GCAT glycine C-acetyltransferase, Equus caballus

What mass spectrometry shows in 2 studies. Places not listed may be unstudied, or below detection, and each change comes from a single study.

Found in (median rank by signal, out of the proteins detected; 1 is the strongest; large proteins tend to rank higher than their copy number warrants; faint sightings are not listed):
left ventricle — rank 1400 of 3600 (2 studies, 920 to 1800)
right atrium — rank 1400 of 3900 (2 studies, 980 to 1900)
left atrium — rank 1600 of 3800 (2 studies, 1100 to 2100)
right ventricle — rank 1900 of 4600 (1 study)